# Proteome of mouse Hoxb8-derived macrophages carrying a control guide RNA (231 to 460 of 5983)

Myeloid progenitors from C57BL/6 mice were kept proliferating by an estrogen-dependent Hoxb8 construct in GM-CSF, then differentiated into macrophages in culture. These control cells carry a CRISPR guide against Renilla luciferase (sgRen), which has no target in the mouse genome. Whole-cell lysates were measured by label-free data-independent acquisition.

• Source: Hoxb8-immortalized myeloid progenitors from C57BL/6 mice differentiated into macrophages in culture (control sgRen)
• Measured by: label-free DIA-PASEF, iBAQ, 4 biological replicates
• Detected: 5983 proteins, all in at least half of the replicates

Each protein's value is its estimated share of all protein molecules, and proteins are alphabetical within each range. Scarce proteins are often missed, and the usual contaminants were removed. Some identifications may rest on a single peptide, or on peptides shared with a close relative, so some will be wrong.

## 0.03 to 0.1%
• Abhd12 (Lysophosphatidylserine lipase ABHD12)
• Acaa2 (3-ketoacyl-CoA thiolase, mitochondrial)
• Acadl (Long-chain specific acyl-CoA dehydrogenase, mitochondrial)
• Acat1 (Acetyl-CoA acetyltransferase, mitochondrial)
• Aco2 (Aconitate hydratase, mitochondrial)
• Acp1 (Low molecular weight phosphotyrosine protein phosphatase)
• Actbl2 (Beta-actin-like protein 2)
• Actr1a (Alpha-centractin)
• Adss2 (Adenylosuccinate synthetase isozyme 2)
• Ahnak (AHNAK nucleoprotein (desmoyokin))
• Ak2 (Adenylate kinase 2, mitochondrial)
• Akr1b1 (Aldo-keto reductase family 1 member B1)
• Aldh9a1 (4-trimethylaminobutyraldehyde dehydrogenase)
• Alox5ap (Arachidonate 5-lipoxygenase-activating protein)
• Anp32a (Acidic leucine-rich nuclear phosphoprotein 32 family member A)
• Anxa3 (Annexin A3)
• Arf6 (ADP-ribosylation factor 6)
• Arl8a (ADP-ribosylation factor-like protein 8A)
• Asah1 (Acid ceramidase)
• Atic (Bifunctional purine biosynthesis protein ATIC)
• Atp1b3 (Sodium/potassium-transporting ATPase subunit beta-3)
• Atp5f1c (ATP synthase subunit gamma)
• Atp5f1d (ATP synthase F(1) complex subunit delta, mitochondrial)
• Atp5mk (ATP synthase F(0) complex subunit k, mitochondrial)
• Atp6v0d1 (V-type proton ATPase subunit d 1)
• Atp6v1b1 (V-type proton ATPase subunit B, kidney isoform)
• Atp6v1c1 (V-type proton ATPase subunit C 1)
• Atp6v1d (V-type proton ATPase subunit D)
• Atp6v1e1 (V-type proton ATPase subunit E 1)
• Atp6v1g1 (V-type proton ATPase subunit G 1)
• Banf1 (Barrier-to-autointegration factor)
• Basp1 (Brain acid soluble protein 1)
• Canx (Calnexin)
• Capn2 (Calpain-2 catalytic subunit)
• Casp1 (Caspase-1)
• Cct2 (T-complex protein 1 subunit beta)
• Cct3 (T-complex protein 1 subunit gamma)
• Cct5 (T-complex protein 1 subunit epsilon)
• Cct7 (T-complex protein 1 subunit eta)
• Cct8 (T-complex protein 1 subunit theta)
• Chil3 (Chitinase-like protein 3)
• Coro1c (Coronin-1C)
• Creg1 (Protein CREG1)
• Csta2 (2010005H15Rik protein)
• Cyb5r3 (NADH-cytochrome b5 reductase 3)
• Cybb (NADPH oxidase 2)
• Cyrib (CYFIP-related Rac1 interactor B)
• Ddost (Dolichyl-diphosphooligosaccharide--protein glycosyltransferase 48 kDa subunit)
• Ddx39b (Spliceosome RNA helicase Ddx39b)
• Dld (Dihydrolipoyl dehydrogenase, mitochondrial)
• Dpysl2 (Dihydropyrimidinase-related protein 2)
• Dstn (Destrin)
• Dynll1 (Dynein light chain 1, cytoplasmic)
• Dynlrb1 (Dynein light chain roadblock-type 1)
• Eef1b (Elongation factor 1-beta)
• Eef1d (Elongation factor 1-delta)
• Eef1g (Elongation factor 1-gamma)
• Ehd4 (EH domain-containing protein 4)
• Eif3f (Eukaryotic translation initiation factor 3 subunit F)
• Eif4a1 (Eukaryotic initiation factor 4A-I)
• Eif4a2 (Eukaryotic initiation factor 4A-II)
• Emb (Embigin)
• Erh (Enhancer of rudimentary homolog)
• Ero1a (ERO1-like protein alpha)
• Erp44 (Endoplasmic reticulum resident protein 44)
• Etfa (Electron transfer flavoprotein subunit alpha, mitochondrial)
• Etfb (Electron transfer flavoprotein subunit beta)
• Fcer1g (High affinity immunoglobulin epsilon receptor subunit gamma)
• Fermt3 (Fermitin family homolog 3)
• Fkbp2 (Peptidyl-prolyl cis-trans isomerase FKBP2)
• Fth1 (Ferritin heavy chain)
• Ganab (Neutral alpha-glucosidase AB)
• Gda (Guanine deaminase)
• Get3 (ATPase GET3)
• Glud1 (Glutamate dehydrogenase 1, mitochondrial)
• Gm49804 (diphosphoinositol-polyphosphate diphosphatase)
• Gnb2 (Guanine nucleotide-binding protein G(I)/G(S)/G(T) subunit beta-2)
• Gng2 (Guanine nucleotide-binding protein G(I)/G(S)/G(O) subunit gamma-2)
• Gnpda1 (Glucosamine-6-phosphate deaminase 1)
• Grb2 (Growth factor receptor-bound protein 2)
• Gstm1 (Glutathione S-transferase Mu 1)
• Gstm2 (Glutathione S-transferase Mu 2)
• Gstp1 (Glutathione S-transferase P 1)
• H2-D1 (Histocompatibility 2, D region locus 1)
• H2-K1 (H-2 class I histocompatibility antigen, K-B alpha chain)
• Hadha (Trifunctional enzyme subunit alpha, mitochondrial)
• Hadhb (Trifunctional enzyme subunit beta, mitochondrial)
• Hcls1 (Hematopoietic lineage cell-specific protein)
• Hexa (Beta-hexosaminidase subunit alpha)
• Hk3 (Hexokinase-3)
• Hmox1 (Heme oxygenase 1)
• Hmox2 (Heme oxygenase 2)
• Hnrnpc (Heterogeneous nuclear ribonucleoproteins C1/C2)
• Hnrnpf (Heterogeneous nuclear ribonucleoprotein F)
• Hnrnph2 (Heterogeneous nuclear ribonucleoprotein H2)
• Hnrnpk (Heterogeneous nuclear ribonucleoprotein K)
• Hnrnpl (Heterogeneous nuclear ribonucleoprotein L)
• Hnrnpm (Heterogeneous nuclear ribonucleoprotein M)
• Hprt1 (Hypoxanthine-guanine phosphoribosyltransferase)
• Hsd17b10 (17beta-hydroxysteroid dehydrogenase type 10/short chain L-3-hydroxyacyl-CoA dehydrogenase)
• Hsd17b12 (Very-long-chain 3-oxoacyl-CoA reductase)
• Hsp90aa1 (Heat shock protein HSP 90-alpha)
• Hspe1 (10 kDa heat shock protein, mitochondrial)
• Hyou1 (Hypoxia up-regulated protein 1)
• Idh2 (Isocitrate dehydrogenase [NADP], mitochondrial)
• Il1rn (Interleukin-1)
• Isg15 (Ubiquitin-like protein ISG15)
• Lamp1 (Lysosome-associated membrane glycoprotein 1)
• Lamp2 (Lysosome-associated membrane glycoprotein 2)
• Lasp1 (LIM and SH3 domain protein 1)
• Lgals3bp (Galectin-3-binding protein)
• Lpxn (Leupaxin)
• Lrpap1 (Alpha-2-macroglobulin receptor-associated protein)
• Lta4h (Leukotriene A-4 hydrolase)
• Lyz3 (9530003J23Rik protein)
• Me2 (NAD-dependent malic enzyme, mitochondrial)
• Mtatp8 (ATP synthase F(0) complex subunit 8)
• Mvp (Major vault protein)
• Naga (Alpha-N-acetylgalactosaminidase)
• Napa (Alpha-soluble NSF attachment protein)
• Napsa (Napsin-A)
• Nceh1 (Neutral cholesterol ester hydrolase 1)
• Ncf1 (Neutrophil cytosolic factor 1)
• Ndufa13 (NADH dehydrogenase [ubiquinone] 1 alpha subcomplex subunit 13)
• Ndufb10 (NADH dehydrogenase [ubiquinone] 1 beta subcomplex subunit 10)
• Nedd8 (Ubiquitin-like protein NEDD8)
• Niban2 (Protein Niban 2)
• Npm1 (Nucleophosmin)
• Nt5c (5'(3')-deoxyribonucleotidase, cytosolic type)
• Oas1a (2'-5'-oligoadenylate synthase 1A)
• Oasl2 (2'-5' oligoadenylate synthetase-like 2)
• Ogdh (2-oxoglutarate dehydrogenase complex component E1)
• Otub1 (Ubiquitin thioesterase OTUB1)
• Pa2g4 (Proliferation-associated protein 2G4)
• Pabpc1 (Polyadenylate-binding protein 1)
• Park7 (Parkinson disease protein 7 homolog)
• Pcbp1 (Poly(rC)-binding protein 1)
• Pcbp2 (Poly(rC)-binding protein 2)
• Pcna (Proliferating cell nuclear antigen)
• Pdxk (Pyridoxal kinase)
• Pebp1 (Phosphatidylethanolamine-binding protein 1)
• Pgls (6-phosphogluconolactonase)
• Phb1 (Prohibitin 1)
• Phb2 (Prohibitin-2)
• Plec (Plectin)
• Plek (Pleckstrin)
• Por (NADPH--cytochrome P450 reductase)
• Ppib (Peptidyl-prolyl cis-trans isomerase B)
• Ppp1cc (Serine/threonine-protein phosphatase PP1-gamma catalytic subunit)
• Ppp2cb (Serine/threonine-protein phosphatase 2A catalytic subunit beta isoform)
• Ppp2r1a (Serine/threonine-protein phosphatase 2A 65 kDa regulatory subunit A alpha isoform)
• Prdx3 (Thioredoxin-dependent peroxide reductase, mitochondrial)
• Prdx4 (Peroxiredoxin-4)
• Prkar1a (cAMP-dependent protein kinase type I-alpha regulatory subunit)
• Prkcsh (Glucosidase 2 subunit beta)
• Psma5 (Proteasome subunit alpha type-5)
• Psma6 (Proteasome subunit alpha type-6)
• Psma7 (Proteasome subunit alpha type-7)
• Psmb1 (Proteasome subunit beta type-1)
• Psmb2 (Proteasome subunit beta type-2)
• Psmb4 (Proteasome subunit beta type-4)
• Psmc3 (26S proteasome regulatory subunit 6A)
• Psmc6 (26S proteasome regulatory subunit 10B)
• Psmd11 (26S proteasome non-ATPase regulatory subunit 11)
• Psmd7 (26S proteasome non-ATPase regulatory subunit 7)
• Psme2 (Proteasome activator complex subunit 2)
• Ptbp1 (Polypyrimidine tract-binding protein 1)
• Ptges3 (Prostaglandin E synthase 3)
• Ptgr1 (Prostaglandin reductase 1)
• Rab11b (Ras-related protein Rab-11B)
• Rab14 (Ras-related protein Rab-14)
• Ranbp1 (Ran-specific GTPase-activating protein)
• Rap1b (Ras-related protein Rap-1b)
• Rbm3 (RNA-binding protein 3)
• Reep5 (Receptor expression-enhancing protein)
• Rpl15 (Large ribosomal subunit protein eL15)
• Rpl18 (Large ribosomal subunit protein eL18)
• Rpl18a (Large ribosomal subunit protein eL20)
• Rpl23a (Large ribosomal subunit protein uL23)
• Rpl28 (Large ribosomal subunit protein eL28)
• Rpl32 (Large ribosomal subunit protein eL32)
• Rpl35 (Large ribosomal subunit protein uL29)
• Rpl36a (Large ribosomal subunit protein eL42)
• Rpl5 (Large ribosomal subunit protein uL18)
• Rpl8 (Large ribosomal subunit protein uL2)
• Rpn1 (Dolichyl-diphosphooligosaccharide--protein glycosyltransferase subunit 1)
• Rpn2 (Dolichyl-diphosphooligosaccharide--protein glycosyltransferase subunit 2)
• Rps16 (Small ribosomal subunit protein uS9)
• Rps2 (Small ribosomal subunit protein uS5)
• Rps23 (Small ribosomal subunit protein uS12)
• Rps29 (Small ribosomal subunit protein uS14)
• Samhd1 (Deoxynucleoside triphosphate triphosphohydrolase SAMHD1)
• Sar1a (GTP-binding protein SAR1a)
• Sdhb (Succinate dehydrogenase [ubiquinone] iron-sulfur subunit, mitochondrial)
• Sec61g (Protein transport protein Sec61 subunit gamma)
• Sgpl1 (Sphingosine-1-phosphate lyase 1)
• Shmt2 (Serine hydroxymethyltransferase, mitochondrial)
• Slc25a3 (Solute carrier family 25 member 3)
• Slc25a4 (ADP/ATP translocase 1)
• Snd1 (Staphylococcal nuclease domain-containing protein 1)
• Snrpd2 (Small nuclear ribonucleoprotein Sm D2)
• Snrpd3 (Small nuclear ribonucleoprotein Sm D3)
• Snrpg (Small nuclear ribonucleoprotein G)
• Snx2 (Sorting nexin-2)
• Snx3 (Sorting nexin-3)
• Snx5 (Sorting nexin-5)
• Spcs1 (Signal peptidase complex subunit 1)
• Stip1 (Stress-induced-phosphoprotein 1)
• Tardbp (TAR DNA-binding protein 43)
• Tcp1 (T-complex protein 1 subunit alpha)
• Tgm2 (Protein-glutamine gamma-glutamyltransferase 2)
• Tln1 (Talin-1)
• Tmed5 (Transmembrane emp24 domain-containing protein 5)
• Tmed9 (Transmembrane emp24 domain-containing protein 9)
• Tmem43 (Transmembrane protein 43)
• Tnfaip8l2 (Tumor necrosis factor alpha-induced protein 8-like protein 2)
• Tpm4 (Tropomyosin alpha-4 chain)
• Tubb6 (Tubulin beta-6 chain)
• Txndc12 (Thioredoxin domain-containing protein 12)
• Txndc17 (Thioredoxin domain-containing protein 17)
• Uap1l1 (UDP-N-acetylhexosamine pyrophosphorylase-like protein 1)
• Uba1 (Ubiquitin-like modifier-activating enzyme 1)
• Ube2v1 (Ubiquitin-conjugating enzyme E2 variant 1)
• Ugt1a7 (UDP-glucuronosyltransferase 1A7)
• Uqcr11 (Cytochrome b-c1 complex subunit 10)
• Vapa (Vesicle-associated membrane protein-associated protein A)
• Vdac1 (Non-selective voltage-gated ion channel VDAC1)
• Vdac3 (Non-selective voltage-gated ion channel VDAC3)
• Vwa5a (von Willebrand factor A domain-containing protein 5A)
• Ywhaq (14-3-3 protein theta)